EFHD2 EF-hand domain-containing protein D2 in Homo sapiens (entries 1 to 281 of 1125)

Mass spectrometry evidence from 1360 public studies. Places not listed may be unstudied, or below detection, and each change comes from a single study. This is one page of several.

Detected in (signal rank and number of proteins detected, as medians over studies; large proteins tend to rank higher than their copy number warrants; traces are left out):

skin-derived mast cells [rank 120 of 4100 (1 study)]
OCI cells [rank 110 of 2900 (1 study)]
neutrophils [rank 110 of 2900 (5 studies, 100 to 160)]
pancreatic ductal adenocarcinoma xenograft (Homo sapiens with Mus musculus) [rank 130 of 2800 (1 study)]
blood neutrophils [rank 180 of 3500 (10 studies, middle half 160 to 340)]
monocytes [rank 170 of 2900 (4 studies, 150 to 410)]
H1792 cells [rank 180 of 2900 (1 study)]
A431 cells [rank 270 of 6200 (4 studies, 140 to 620)]
microglia [rank 300 of 7200 (1 study)]
DU145 cells [rank 290 of 6200 (2 studies)]
iPSC-derived microglia [rank 260 of 4800 (4 studies, 130 to 480)]
pancreatic ductal adenocarcinoma cells [rank 140 of 1400 (1 study)]
MD55A3 cells [rank 340 of 7700 (1 study)]
jejunal enteroids [rank 330 of 6700 (1 study)]
DKFZ-BT40 cells [rank 320 of 5600 (1 study)]
peripheral blood mononuclear cells [rank 330 of 5900 (5 studies, 140 to 420)]
THP-1 macrophages [rank 300 of 4800 (10 studies, middle half 290 to 360)]
leukemic stem/progenitor cells [rank 390 of 7800 (1 study)]
low-density neutrophils [rank 260 of 3200 (1 study)]
intermediate monocytes [rank 290 of 4100 (1 study)]
telencephalic organoids [rank 350 of 5900 (1 study)]
THP-1 macrophages (Homo sapiens with Vaccinia virus) [rank 380 of 7200 (1 study)]
entorhinal cortex [rank 320 of 4800 (1 study)]
PSN1 cells [rank 430 of 8900 (1 study)]
OE33 cells [rank 320 of 4600 (2 studies, 270 to 370)]
monocyte-derived macrophages [rank 320 of 4300 (9 studies, middle half 200 to 470)]
BT40 cells [rank 340 of 4600 (1 study)]
pleura [rank 380 of 5500 (1 study)]
MFM223 and MDA-MB-231 cells [rank 420 of 6900 (1 study)]
CD34+ hematopoietic stem/progenitor cells [rank 430 of 7000 (1 study)]
HMy2.C1R cells [rank 450 of 7700 (1 study)]
brain endothelial cells [rank 480 of 8500 (1 study)]
intestinal organoid monolayers (Homo sapiens with microbial community) [rank 420 of 6300 (1 study)]
143B cells [rank 350 of 4500 (1 study)]
IMR-90 cells [rank 450 of 7500 (1 study)]
low-grade serous ovarian carcinoma cell lines [rank 400 of 5500 (1 study)]
SCC61 cells [rank 320 of 3300 (1 study)]
OECM-1 cells [rank 460 of 6700 (1 study)]
EA.hy926 cells [rank 510 of 7900 (2 studies, 450 to 560)]
PL-21 cells [rank 430 of 5700 (1 study)]
colon goblet cells [rank 470 of 6800 (1 study)]
SKM-1 cells [rank 440 of 6000 (1 study)]
HMEC-1 cells [rank 330 of 3300 (1 study)]
gingival crevicular fluid (Homo sapiens with microbial community) [rank 290 of 2500 (1 study)]
mobilized peripheral blood CD34+ cells [rank 530 of 8300 (1 study)]
tumor interstitial fluid [rank 280 of 2200 (1 study)]
uterine fluid [rank 290 of 2400 (1 study)]
leukocytes [rank 180 of 880 (1 study)]
lymphoma cell lines [rank 570 of 9100 (1 study)]
kidney endothelial cells [rank 550 of 8500 (1 study)]
A375R cells [rank 450 of 5600 (1 study)]
GAMG cells [rank 510 of 7000 (2 studies, 390 to 640)]
OKF6/TERT1 cells [rank 400 of 4100 (1 study)]
HMC3 cells [rank 560 of 8200 (1 study)]
CD3+ T cells [rank 350 of 3100 (1 study)]
activated CD4+ T cells [rank 370 of 3400 (1 study)]
dermal lymphatic endothelial cells [rank 430 of 4600 (1 study)]
nasal secretions [rank 240 of 1400 (1 study)]
SaOS-2 cells [rank 470 of 5400 (2 studies, 240 to 700)]
iPSC-derived macrophages [rank 440 of 4500 (4 studies, 230 to 1100)]
lung endothelial cells [rank 600 of 8500 (1 study)]
U251 cells [rank 480 of 5400 (3 studies, 380 to 750)]
A-498 cells [rank 580 of 7400 (1 study)]
SKOV3-IP1 cells [rank 530 of 6300 (1 study)]
tumor-associated macrophages [rank 460 of 4700 (2 studies, 300 to 620)]
pericytes (Homo sapiens with Human immunodeficiency virus 1 with Severe acute respiratory syndrome coronavirus 2) [rank 550 of 6500 (1 study)]
small intestine epithelium [rank 200 of 890 (1 study)]
pericytes (Homo sapiens with Severe acute respiratory syndrome coronavirus 2) [rank 560 of 6500 (1 study)]
HCC1937 cells [rank 450 of 4100 (1 study)]
colorectal cancer organoids [rank 480 of 4600 (4 studies, 270 to 820)]
pancreatic tumor epithelium [rank 400 of 3200 (1 study)]
perirhinal cortex [rank 500 of 4900 (1 study)]
A549-ACE2 cells (Homo sapiens with Severe acute respiratory syndrome-related coronavirus) [rank 540 of 5700 (1 study)]
nasal epithelium ALI culture (Homo sapiens with Severe acute respiratory syndrome coronavirus 2) [rank 470 of 4300 (1 study)]
hippocampal graft (Homo sapiens with Mus musculus) [rank 630 of 7600 (1 study)]
mammary epithelial and breast cancer cell lines [rank 480 of 4300 (1 study)]
A431/CCKBR cells [rank 430 of 3500 (1 study)]
LPS141 cells [rank 600 of 6600 (1 study)]
vertebra [rank 560 of 5700 (1 study)]
SK-OV-3 cells [rank 460 of 3900 (5 studies, 220 to 1200)]
metastatic pancreatic ductal adenocarcinoma tumor [rank 620 of 7000 (1 study)]
nasal epithelium ALI culture [rank 490 of 4300 (1 study)]
ileum [rank 440 of 3500 (1 study)]
ES-2 cells [rank 520 of 4800 (1 study)]
jejunal mucosa [rank 600 of 6400 (1 study)]
exocrine pancreas [rank 580 of 5800 (2 studies, 510 to 640)]
HUVEC-CS cells [rank 580 of 5900 (1 study)]
endothelial colony forming cells [rank 690 of 8300 (1 study)]
colorectal adenoma [rank 550 of 5200 (2 studies, 350 to 760)]
jejunal enterocytes [rank 600 of 6200 (1 study)]
transplanted colon organoids [rank 530 of 4700 (1 study)]
intestine [rank 380 of 2400 (2 studies, 310 to 460)]
SQ20B cells [rank 450 of 3200 (1 study)]
cardiac endothelial cells [rank 730 of 8400 (1 study)]
1321N1 cells [rank 830 of 11000 (1 study)]
luminal progenitor cells [rank 610 of 5800 (1 study)]
T24 cells [rank 530 of 4400 (4 studies, 380 to 1500)]
liver endothelial cells [rank 740 of 8400 (1 study)]
cerebral cortex [rank 600 of 5500 (5 studies, 420 to 1600)]
ocular surface [rank 320 of 1600 (1 study)]
skin organoid epidermis [rank 680 of 7100 (1 study)]
enteroids [rank 650 of 6300 (1 study)]
OCI-AML3 cells [rank 540 of 4300 (3 studies, 450 to 700)]
Merkel cell carcinoma xenograft tumor (Homo sapiens with Mus musculus) [rank 850 of 11000 (1 study)]
blood outgrowth endothelial cells [rank 750 of 8300 (1 study)]
induced regulatory T cells [rank 490 of 3500 (1 study)]
dorsolateral prefrontal cortex [rank 440 of 2800 (1 study)]
CD8+ CAR-T cells [rank 670 of 6400 (1 study)]
MM6 cells [rank 640 of 5900 (1 study)]
duodenum [rank 310 of 1300 (2 studies, 220 to 390)]
JHOC-5 cells [rank 700 of 6900 (2 studies, 410 to 980)]
OCI-AML2 cells [rank 610 of 5200 (2 studies, 520 to 700)]
melanoma tumor [rank 440 of 2700 (1 study)]
A549 cells (Homo sapiens with Influenza A virus) [rank 720 of 7100 (4 studies, 460 to 2300)]
BLM cells [rank 750 of 7700 (1 study)]
bronchoalveolar lavage fluid (Homo sapiens with Severe acute respiratory syndrome coronavirus 2) [rank 230 of 720 (1 study)]
AML blasts [rank 650 of 5800 (2 studies, 350 to 960)]
MV4-11 cells [rank 690 of 6300 (6 studies, 460 to 970)]
LX-2 cells [rank 740 of 7300 (2 studies, 560 to 920)]
monocytes (Homo sapiens with Zika virus) [rank 460 of 2800 (1 study)]
memory T cells [rank 650 of 5500 (1 study)]
ERα-CALUX cells [rank 600 of 4700 (1 study)]
PC-3 cells [rank 660 of 5800 (10 studies, middle half 600 to 1100)]
substantia nigra [rank 610 of 4800 (3 studies, 260 to 1800)]
sputum [rank 330 of 1400 (4 studies, 140 to 760)]
aortic endothelial cells [rank 680 of 6100 (2 studies, 550 to 820)]
Mono-Mac-6 cells [rank 680 of 6000 (1 study)]
Ishikawa cells [rank 640 of 5400 (2 studies, 620 to 660)]
THP-1 cells (Homo sapiens with Mycobacterium marinum) [rank 480 of 3100 (1 study)]
lung adenocarcinoma cells [rank 740 of 7100 (2 studies, 640 to 840)]
bone marrow [rank 540 of 3800 (2 studies, 510 to 580)]
HK-2 cells (Homo sapiens with Severe acute respiratory syndrome coronavirus 2) [rank 580 of 4300 (1 study)]
LN-18 cells [rank 420 of 2300 (1 study)]
keratinocytes [rank 560 of 4000 (5 studies, 460 to 830)]
EGI-1 cells [rank 680 of 5800 (1 study)]
bronchoalveolar lavage fluid [rank 380 of 1800 (5 studies, 260 to 510)]
SiHa cells (Homo sapiens with Human papillomavirus type 16) [rank 560 of 3900 (1 study)]
T2 cells [rank 620 of 4700 (1 study)]
U937 cells [rank 660 of 5400 (6 studies, 470 to 1000)]
U1 cells (Homo sapiens with Human immunodeficiency virus 1) [rank 720 of 6400 (1 study)]
DKFZ-BT66 cells [rank 690 of 5700 (1 study)]
liver metastasis [rank 770 of 7000 (1 study)]
hippocampus [rank 590 of 4100 (4 studies, 410 to 760)]
HUVEC [rank 710 of 6000 (7 studies, 450 to 1900)]
drain fluid [rank 350 of 1500 (1 study)]
SW480 and SW620 cells [rank 560 of 3700 (1 study)]
SIG-M5 cells [rank 700 of 5800 (1 study)]
brain microvascular endothelial cells [rank 640 of 4900 (5 studies, 620 to 960)]
colon organoids [rank 540 of 3300 (3 studies, 380 to 640)]
OE19 cells [rank 530 of 3200 (1 study)]
bronchial epithelial cells (Homo sapiens with Severe acute respiratory syndrome coronavirus 2) [rank 680 of 5400 (1 study)]
exocrine pancreas parenchyma [rank 460 of 2500 (1 study)]
CA1 region of hippocampus [rank 690 of 5300 (1 study)]
pancreatic tumor [rank 670 of 5100 (4 studies, 480 to 920)]
HCA2 fibroblasts [rank 420 of 2000 (1 study)]
H1975 cells [rank 520 of 3000 (1 study)]
UM-UC-3 cells [rank 610 of 4100 (2 studies, 410 to 820)]
surgical drain fluid [rank 390 of 1700 (1 study)]
VM-Cub-1 cells [rank 470 of 2400 (1 study)]
endometrial organoids [rank 310 of 1100 (1 study)]
HT-1080 cells [rank 680 of 5000 (5 studies, 280 to 1200)]
bone marrow leukemic blasts [rank 450 of 2200 (1 study)]
MUTZ-3 cells [rank 620 of 4200 (1 study)]
macrophages [rank 580 of 3600 (2 studies, 200 to 950)]
NB4 cells [rank 670 of 4900 (2 studies, 640 to 710)]
AsPC-1 cells [rank 610 of 4000 (3 studies, 560 to 750)]
H1299 cells [rank 830 of 7300 (3 studies, 730 to 860)]
CD8+ T cells [rank 470 of 2400 (4 studies, 330 to 660)]
SU.86.86 cells [rank 860 of 7900 (1 study)]
premotor cortex [rank 590 of 3700 (1 study)]
THP-1 cells (Homo sapiens with Semliki Forest virus) [rank 680 of 4900 (1 study)]
CD4+ T cells [rank 700 of 5200 (4 studies, 390 to 4200)]
tear fluid [rank 510 of 2700 (6 studies, 460 to 670)]
HL-60 cells [rank 670 of 4600 (6 studies, 580 to 1400)]
gastric cancer cell lines [rank 860 of 7500 (1 study)]
monocyte-derived mature dendritic cells [rank 620 of 3900 (1 study)]
bronchial epithelial cells (Homo sapiens with Severe acute respiratory syndrome-related coronavirus) [rank 730 of 5400 (1 study)]
EBC-1 cells [rank 710 of 5000 (2 studies, 440 to 970)]
brain [rank 680 of 4700 (5 studies, 360 to 850)]
SEM cells [rank 900 of 8100 (1 study)]
maternal-fetal contact region [rank 350 of 1200 (1 study)]
monocyte-derived mature dendritic cells (Homo sapiens with Human alphaherpesvirus 2) [rank 630 of 3900 (1 study)]
monocyte-derived mature dendritic cells (Homo sapiens with Human alphaherpesvirus 1) [rank 630 of 3900 (1 study)]
colon cancer cells [rank 790 of 6100 (1 study)]
dermal microvascular endothelial cells [rank 830 of 6700 (2 studies, 400 to 1300)]
A549-hACE2 cells (Homo sapiens with Severe acute respiratory syndrome coronavirus 2) [rank 830 of 6700 (1 study)]
A549-hACE2 cells [rank 840 of 6700 (1 study)]
SUM159PT cells [rank 770 of 5600 (5 studies, 560 to 2900)]
colon [rank 680 of 4300 (9 studies, middle half 520 to 810)]
rectal cancer [rank 660 of 4000 (1 study)]
SW1990 cells [rank 870 of 7000 (1 study)]
OCI-AML5 cells [rank 800 of 5900 (1 study)]
A375 cells [rank 800 of 5800 (15 studies, middle half 770 to 1200)]
MOLM-13 cells [rank 730 of 4800 (4 studies, 460 to 840)]
HT-29 cells [rank 900 of 7100 (6 studies, 370 to 1100)]
HCT-15 cells [rank 820 of 5900 (2 studies, 200 to 1400)]
CFPAC-1 cells [rank 510 of 2300 (1 study)]
mature monocyte-derived dendritic cells (Homo sapiens with human herpesvirus 2) [rank 660 of 3800 (1 study)]
testis [rank 820 of 5700 (1 study)]
SW1463 cells [rank 1000 of 8600 (1 study)]
bronchial epithelial cells [rank 650 of 3600 (2 studies, 580 to 730)]
SK-N-SH cells (Homo sapiens with Severe acute respiratory syndrome coronavirus 2) [rank 750 of 4600 (1 study)]
MKN45 cells [rank 540 of 2400 (1 study)]
U-87 MG cells [rank 790 of 5200 (4 studies, 650 to 1300)]
Jurkat cells [rank 850 of 5900 (18 studies, middle half 700 to 1200)]
LM3 cells [rank 800 of 5300 (1 study)]
cholangiocytes [rank 960 of 7500 (1 study)]
HPAC cells [rank 730 of 4300 (2 studies, 540 to 920)]
KBM-7 cells [rank 970 of 7500 (1 study)]
cervical squamous cell carcinoma cells [rank 890 of 6300 (1 study)]
SNU-387 cells [rank 890 of 6300 (2 studies, 390 to 1400)]
tear fluid and conjunctival cells [rank 370 of 1100 (1 study)]
AML cells [rank 860 of 5800 (4 studies, 350 to 1100)]
intestinal organoids [rank 390 of 1200 (2 studies, 230 to 550)]
PLB-985 cells [rank 860 of 5900 (1 study)]
SD-1 cells [rank 850 of 5700 (1 study)]
mature monocyte-derived dendritic cells [rank 700 of 3800 (1 study)]
C1R cells [rank 540 of 2200 (1 study)]
lymph node [rank 510 of 2000 (1 study)]
wound fluid [rank 310 of 750 (1 study)]
MCF10A cells [rank 860 of 5600 (9 studies, middle half 620 to 1300)]
A549 cells (Homo sapiens with Influenza B virus) [rank 840 of 5300 (1 study)]
temporal cortex [rank 800 of 4800 (2 studies, 650 to 940)]
teratoma [rank 670 of 3400 (1 study)]
lung tumor [rank 870 of 5700 (4 studies, 330 to 1000)]
BT-549 cells [rank 890 of 5900 (4 studies, 560 to 1600)]
EOL-1 cells [rank 890 of 5900 (1 study)]
myotubes [rank 690 of 3500 (2 studies, 540 to 830)]
pancreatic neuroendocrine neoplasm [rank 980 of 7000 (1 study)]
intestinal epithelial cell monolayers [rank 860 of 5500 (1 study)]
esophagus [rank 800 of 4600 (4 studies, 590 to 1200)]
THP-1 cells [rank 780 of 4400 (19 studies, middle half 520 to 1100)]
parietal cortex [rank 720 of 3700 (1 study)]
ileal surface epithelium [rank 380 of 1100 (1 study)]
HPAF-II cells [rank 620 of 2700 (3 studies, 59 to 730)]
brainstem [rank 750 of 4000 (1 study)]
Panc-1 cells [rank 910 of 5900 (7 studies, 660 to 2100)]
frontal cortex [rank 700 of 3500 (6 studies, 370 to 1100)]
SK-HEP-1 cells [rank 720 of 3600 (1 study)]
colorectal tumor [rank 760 of 4000 (5 studies, 500 to 790)]
DLD-1 cells [rank 810 of 4600 (7 studies, 500 to 2500)]
adrenal gland [rank 950 of 6300 (3 studies, 760 to 2000)]
T-ALL cells [rank 830 of 4800 (2 studies, 630 to 1000)]
pancreatic tumor stroma [rank 520 of 1900 (1 study)]
NCM460 cells [rank 440 of 1300 (1 study)]
LM2 cells [rank 1000 of 7400 (1 study)]
BeWo b30 cells [rank 760 of 4000 (1 study)]
umbilical cord blood [rank 560 of 2200 (1 study)]
N/TERT-1 keratinocytes [rank 1000 of 6900 (1 study)]
pericytes [rank 970 of 6500 (1 study)]
HFFF-TERT fibroblasts (Homo sapiens with Vaccinia virus) [rank 1000 of 6900 (2 studies, 600 to 1400)]
HFFF-TERT fibroblasts [rank 1000 of 6900 (2 studies, 570 to 1400)]
urothelial cells (Homo sapiens with BK polyomavirus) [rank 1100 of 7500 (1 study)]
pelvis [rank 900 of 5400 (1 study)]
RKO cells [rank 920 of 5600 (8 studies, middle half 670 to 980)]
LS180 cells [rank 1300 of 11000 (1 study)]
KG-1 cells [rank 960 of 6000 (1 study)]
Capan-2 cells [rank 750 of 3700 (2 studies, 700 to 810)]
limbal epithelial stem cells [rank 800 of 4100 (1 study)]
pancreatic cancer cells [rank 1000 of 7000 (2 studies, 880 to 1200)]
nasal mucosa [rank 780 of 4000 (1 study)]
T cells [rank 760 of 3700 (7 studies, 200 to 1200)]
MDA-MB-231 cells [rank 810 of 4200 (39 studies, middle half 610 to 1000)]
granulosa cells [rank 790 of 4000 (4 studies, 490 to 1900)]
SW620 cells [rank 890 of 5000 (6 studies, 630 to 1100)]
white matter [rank 700 of 3100 (4 studies, 450 to 1000)]
AC16 cells (Homo sapiens with Severe acute respiratory syndrome coronavirus 2) [rank 830 of 4400 (1 study)]
Hs 578T cells [rank 940 of 5600 (2 studies, 560 to 1300)]
gastric tumor tissue [rank 480 of 1500 (1 study)]
pancreatic stroma [rank 560 of 2000 (1 study)]
colon mucosa [rank 770 of 3700 (4 studies, 470 to 900)]
BJ-5ta cells [rank 1000 of 6400 (1 study)]
BxPC-3 cells [rank 730 of 3300 (3 studies, 720 to 860)]
hematopoietic stem cells [rank 750 of 3500 (1 study)]
H441 cells [rank 1100 of 7600 (3 studies, 820 to 1700)]
mature monocyte-derived dendritic cells (Homo sapiens with human herpesvirus 1) [rank 780 of 3800 (1 study)]
Caki-1 cells [rank 600 of 2200 (1 study)]
U2OS cells [rank 980 of 5900 (16 studies, middle half 840 to 1100)]
neuroblastoma cells [rank 360 of 800 (1 study)]
nucleus pulposus [rank 370 of 830 (1 study)]
HBLAK cells [rank 630 of 2400 (1 study)]